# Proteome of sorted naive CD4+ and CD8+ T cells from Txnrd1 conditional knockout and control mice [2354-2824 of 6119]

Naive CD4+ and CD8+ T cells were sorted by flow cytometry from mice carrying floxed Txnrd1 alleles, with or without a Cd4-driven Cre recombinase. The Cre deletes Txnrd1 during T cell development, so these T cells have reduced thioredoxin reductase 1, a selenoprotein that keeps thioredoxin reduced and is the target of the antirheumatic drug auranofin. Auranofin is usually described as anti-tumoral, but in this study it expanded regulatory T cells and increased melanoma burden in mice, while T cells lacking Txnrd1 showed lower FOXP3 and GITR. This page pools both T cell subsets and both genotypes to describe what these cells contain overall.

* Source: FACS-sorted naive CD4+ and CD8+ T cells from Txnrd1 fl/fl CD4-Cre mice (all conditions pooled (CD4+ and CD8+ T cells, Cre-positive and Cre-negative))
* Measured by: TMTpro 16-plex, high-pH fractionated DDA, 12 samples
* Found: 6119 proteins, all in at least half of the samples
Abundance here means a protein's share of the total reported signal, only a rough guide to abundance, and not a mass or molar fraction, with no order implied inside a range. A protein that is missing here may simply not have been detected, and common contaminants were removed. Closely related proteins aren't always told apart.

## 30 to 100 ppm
* Aamp
* Aarsd1
* Abcf3
* Acad8
* Acadsb
* Acox3
* Acp1
* Acp6
* Acsl3
* Akap9
* Aldh7a1
* Ampd2
* Ankle2
* Ap1g2
* Arf6
* Arhgap17
* Arhgap9
* Arhgef18
* Arid4a
* Arl8b
* Armc10
* Arpc1a
* Atm
* Atp6v0d1
* Atp6v1c1
* Aup1
* Basp1
* Bax
* Baz2a
* Bccip
* Bcs1l
* Blk
* Brd9
* Btaf1
* Btf3l4
* Bub1b
* Camk2g
* Carnmt1
* Casp1
* Casp2
* Casp7
* Ccdc12
* Ccdc51
* Ccdc6
* Cd47
* Cdca2
* Cdca7l
* Cdk13
* Cdk2
* Cdk7
* Cdkn1b
* Cds2
* Cenpv
* Cep350
* Cep55
* Cep57
* Cers6
* Chaf1a
* Chchd4
* Chd2
* Chlsn
* Cisd1
* Ckb
* Clasp2
* Cluh
* Cmss1
* Cnot6l
* Cnpy2
* Cntrl
* Commd10
* Comt
* Cope
* Coq8b
* Coq9
* Cpa3
* Cpox
* Creb1
* Cryl1
* Csnk2b
* Cwf19l1
* Cyth1
* Czib
* Dap3
* Dbr1
* Dcaf8
* Dctn4
* Ddx20
* Ddx3y
* Ddx50
* Ddx51
* Ddx55
* Dennd4c
* Denr
* Dera
* Dhodh
* Dhrs7b
* Dhx29
* Dhx38
* Diablo
* Dimt1
* Dnajc19
* Dtx3l
* Echdc1
* Eci2
* Eif2b1
* Eif2b3
* Eif2b5
* Eif2d
* Eif4a2
* Eif4e2
* Elp2
* Emc2
* Engase
* Entpd5
* Eny2
* Epm2aip1
* Ercc3
* Ergic1
* Erlin2
* Ethe1
* Exoc4
* Exoc8
* Exosc3
* Exosc9
* Faah
* Fam210a
* Fam3c
* Fam50a
* Fech
* Fkbp15
* Fto
* Fxn
* Fxr2
* Fyn
* Galk2
* Gid8
* Glipr2
* Glrx5
* Gmeb1
* Gmfb
* Gnb1
* Gng5
* Golga2
* Golga3
* Golga5
* Gorasp2
* Grk6
* Grwd1
* Gstk1
* Gtf2e1
* Gtf2e2
* Gtf3c2
* Gtf3c3
* Gtf3c5
* H1f10
* H2-L
* Hacd2
* Hdac7
* Hdhd2
* Helb
* Helz
* Hirip3
* Hmg20a
* Hnrnph2
* Hnrnph3
* Hscb
* Hsd17b11
* Iap
* Iba57
* Icam2
* Ikzf2
* Impa2
* Ing4
* Ino80
* Ipcef1
* Irf2bp2
* Irgm1
* Isg15
* Isg20
* Ist1
* Isy1
* Itgb7
* Jak1
* Jpt2
* Kdelr1/Kdelr2/Kdelr3
* Kif13b
* Kin
* Klc1
* Kmt2d
* Kpna4
* Krt7
* Kyat3
* Lancl1
* Lancl2
* Larp4b
* Las1l
* Lcmt1
* Lipa
* Llph
* Lrba
* Lrch3
* Lrrc8c
* LRWD1
* Lsg1
* Lsm7
* Ly6d
* Ly75
* Lztfl1
* M6pr
* Madd
* Mak16
* Map2k2
* Map2k3
* Map2k4
* Map4k4
* Mavs
* Mboat7
* Mccc2
* Med12
* Med20
* Med23
* Med24
* Mettl3
* Mgat1
* Micu1
* Mier1
* Mms19
* Mob2
* Morc2a
* Mpst
* Mpz
* Mrpl19
* Mrpl4
* Mrps27
* Mrps7
* Msi2
* Mtif2
* Mtpn
* Mydgf
* Myh14
* Myl1
* N4bp2
* Naa25
* Naglu
* Napg
* Nat2
* Nbas
* Nck2
* Ncoa3
* Ndc1
* Ndc80
* Ndrg1
* Ndufa13
* Ndufaf2
* Ndufb3
* Ndufb4
* Ndufb6
* Ndufb8
* Ndufs4
* Ndufv2
* Ndufv3
* Nek7
* Nelfcd
* Nfatc1
* Nfatc2
* Nfkb2
* Nfyc
* Ngdn
* Ngly1
* Nipsnap2
* Noc4l
* Nol7
* Nol8
* Nol9
* Nom1
* Nop53
* Nop9
* Nr2c2
* Nrbp1
* Nt5c3a
* Nt5e
* Ntpcr
* Nubp1
* Nudcd1
* Nudt16
* Nudt5
* Nup35
* Nup37
* Nup58
* Nxt1
* Oxsr1
* Pacs1
* Pacsin2
* Pafah1b3
* Pag1
* Palm
* Parp14
* Parp9
* Paxbp1
* Pcf11
* Pcid2
* Pcnp
* Pcyox1
* Pdcl3
* Pde2a
* Pdhx
* Pdzd8
* Pfdn2
* Pgm3
* Pgrmc1
* Pgrmc2
* Phrf1
* Pi4ka
* Pih1d1
* Pin4
* Pip4k2b
* Pitpnb
* Pld3
* Pnkp
* Polr1b
* Ppfia1
* Pphln1
* Ppil3
* Ppp1r21
* Ppp2r1b
* Ppp3cb
* Ppp4c
* Prex1
* Prg2
* Prkaa1
* Prkag1
* Prkar2a
* Prkdc
* Prpf38b
* Ptgr1
* Ptgr2
* Pwwp3a
* Rabep2
* Racgap1
* Ranbp9
* Rars2
* Rassf5
* Rb1
* Rbm34
* Rbm42
* Rbx1
* Rcsd1
* Rida
* Riox1
* Riox2
* Rnaset2b/Rnaset2a
* Rngtt
* Rock2
* Rpa3
* Rpf1
* Rpl22l1
* Rpp30
* Rps19bp1
* Rps29
* Rps6ka1
* Rrs1
* RtcA
* Runx3
* S100a13
* Sar1b
* Saraf
* Sars2
* Scaf1
* Scaf11
* Scaf4
* Scamp3
* Sdad1
* Sec16a
* Sec23a
* Sec24b
* Senp1
* Sephs1
* Serf2/Serf1
* Setd1a
* Setd3
* Sfr1
* Sh2d1a
* Sh3glb2
* Slc25a10
* Slx9
* Smarcal1
* Sms
* Snap29
* Snrpg
* Snx3
* Sqor
* Srek1
* Ssu72
* Steep1
* Strn4
* Stub1
* Suox
* Suv39h1
* Syk
* Syne1
* Syne2
* Szrd1
* Taf15
* Taf5
* Taok3
* Tax1bp1
* Tbc1d1
* Tbc1d17
* Terf2
* Thoc6
* Thumpd3
* Timeless
* Timm9
* Tlk2
* Tma7
* Tmed4
* Tmem33
* Tomm20
* Top3b
* Trbc1
* Trim12c
* Trim21
* Tsfm
* Ttc4
* Ttc9c
* Tuba4a
* Tubgcp3
* Tut4
* Txndc17
* Txnl4a
* Uba3
* Ube2g1
* Ube2h
* Ube2l3
* Ubl5
* Ubn1
* Ubqln4
* Ubr7
* Uhrf2
* Unc45a
* Uqcc1
* Urb2
* Urod
* Usp10
* Usp19
* Usp24
* Usp48
* Utp25
* Vat1
* Vezf1
* Vps36
* Vwa8
* Washc2
* Wbp2
* Wdr26
* Wdr37
* Wdr45
* Wdr74
* Wdr77
* Wrnip1
* Xpc
* Xpnpep3
* Xpot
* Yars2
* Yeats4
* Zbp1
* Zcchc8
* Zmym4
* Zmynd11
* Znf592
* Znf687